Uricase-2 isozyme 1 (P04670) in Glycine max

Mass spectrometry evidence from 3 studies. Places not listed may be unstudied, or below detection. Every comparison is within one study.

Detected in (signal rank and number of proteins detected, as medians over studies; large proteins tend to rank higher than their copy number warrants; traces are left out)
  seed | no. 470 of 3500 (1 study)
  tofu | no. 380 of 1300 (1 study)
  miso (microbial community with Glycine max) | no. 520 of 1200 (1 study)
  root | no. 2800 of 5500 (1 study)

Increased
  flooding (2 days) vs non-flooded, in wild type [roots including hypocotyl of 4-day-old soybean seedlings, cultivar Enrei]: 3.8x (n=3)
  flooding (2 days) vs non-flooded, in mutant line [roots including hypocotyl of 4-day-old soybean seedlings, flooding-tolerant mutant line]: 3.2x (n=3)